**FAM199X (Protein FAM199X), Homo sapiens**

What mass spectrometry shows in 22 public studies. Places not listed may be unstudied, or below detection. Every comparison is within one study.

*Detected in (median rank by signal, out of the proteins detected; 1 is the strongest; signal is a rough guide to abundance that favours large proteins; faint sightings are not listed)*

- hESC-derived organoids: rank 1400 of 7200 (1 study)
- T-REx-293 cells: rank 3200 of 8900 (1 study)
- HEK293T cells: rank 4500 of 7500 (2 studies, 4000 to 5000)
- LNCaP cells: rank 6200 of 8800 (1 study)

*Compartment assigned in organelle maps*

- nucleus: NCI-H1568 cells, NCI-H1975 cells, NCI-H2009 cells
- cytosol, including cytoskeleton: HCC827 cells

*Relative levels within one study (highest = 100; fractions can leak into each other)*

- HCC1937 cells 100, MDA-MB-453 cells 84, MDA-MB-468 cells 81, HCC1599 cells 66, down to HCC2157 cells 40
- NALM-16 cells 100, MOLT-16 cells 61, A3 cells 59, CCRF-HSB-2 cells 52, down to MOLT-14 cells 23
- CAL-33 cells 100, HEK293T cells 40

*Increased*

- E326K GCase overexpression vs empty vector [human Flp-In T-REx HEK293 cells inducibly expressing V5-FLAG-tagged GCase or empty vector]: 1.4x (n=2)
- L444P GCase overexpression vs empty vector [human Flp-In T-REx HEK293 cells inducibly expressing V5-FLAG-tagged GCase or empty vector]: 1.4x (n=2)
- chronic heat stress 39 °C for 1 day vs 37 °C, wild type [human HEK293T cells]: 1.8x (n=3)
- MG132 vs DMSO in complete medium [human HEK293T cells]: 3.9x (n=4)
- MG132 vs DMSO in cysteine-free medium [human HEK293T cells]: 4.8x (n=4)
- elesclomol with CuCl2 vs vehicle (DMSO) [human HT-1080 fibrosarcoma cells]: 1.3x (n=3)
- Inflachromene (5 days) vs untreated [proliferative early-passage human IMR90 lung fibroblasts]: quantified only in Inflachromene (n=3)
- DMAG-17 (3 days) vs untreated [proliferative early-passage human IMR90 lung fibroblasts]: 1.6x (n=3)
- 8 uM Bortezomib (4 h) vs untreated, proliferative cells [human IMR90 lung fibroblasts]: 4.1x (n=4)
- 8 uM Bortezomib (4 h) vs untreated, senescent cells [human IMR90 lung fibroblasts]: 3.9x (n=4)
- TNF plus cycloheximide (24 h) vs before treatment [culture supernatant of human THP-1 cells]: quantified only in 24 h (n=4)

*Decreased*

- gefitinib (48 h) vs untreated, both with BCL6 siRNA [human A431 epidermoid carcinoma cells]: 1.4x (n=3)
- STBD1 siRNA knockdown vs control siRNA [human clear cell renal cell carcinoma (ccRCC) cell line cells]: 2x (n=3)
- Torin vs DMSO [cultured human cells (FamC set)]: 1.5x (n=4)
- narciclasine (24 h) vs DMSO [human HMC3 microglial cells]: 2.6x (n=3)
- Torin2 (24 h) vs DMSO [human HMC3 microglial cells]: 1.9x (n=3)
- day 2 vs day 0 of neuronal differentiation [H9 human embryonic stem cells differentiating into induced neurons by NGN2 induction]: 1.3x (n=2)
- day 6 vs day 0 of neuronal differentiation [H9 human embryonic stem cells differentiating into induced neurons by NGN2 induction]: 1.9x (n=2)
- day 8 vs day 0 of neuronal differentiation [H9 human embryonic stem cells differentiating into induced neurons by NGN2 induction]: 2x (n=2)
- day 10 vs day 0 of neuronal differentiation [H9 human embryonic stem cells differentiating into induced neurons by NGN2 induction]: 2.3x (n=2)
- day 12 vs day 0 of neuronal differentiation [H9 human embryonic stem cells differentiating into induced neurons by NGN2 induction]: 2.2x (n=2)
- IFN-γ (24 h) vs no IFN-γ, both with PTP4A1 siRNA [human NCI-H1944 lung adenocarcinoma cells]: 1.4x (n=3)
- compound T (48 h) vs DMSO [human PC3 cells]: quantified only in PC3 DMSO (n=3)

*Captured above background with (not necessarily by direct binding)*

- GFP-TRIB3 pull-down vs GFP alone [anti-GFP pull-downs from human HEK293T cells transiently expressing GFP-fusion proteins]: quantified only in TRIB3 WT (n=3)
- GFP-TRIB3 C-terminal deletion pull-down vs GFP alone [anti-GFP pull-downs from human HEK293T cells transiently expressing GFP-fusion proteins]: quantified only in TRIB3 dC (n=3)
- V5-CT45 pull-down vs V5 alone [anti-V5 pull-downs from human OVCAR5 ovarian cancer cells]: quantified only in OVCAR5 V5-CT45 (n=3)

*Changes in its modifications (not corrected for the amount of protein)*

- S2 phosphorylation (Q6PEV8): DYRK1B-SFB overexpression (doxycycline, 36 h) vs DYRK1B control line [human RPE1 epithelial cells]: 1.9x lower (n=2)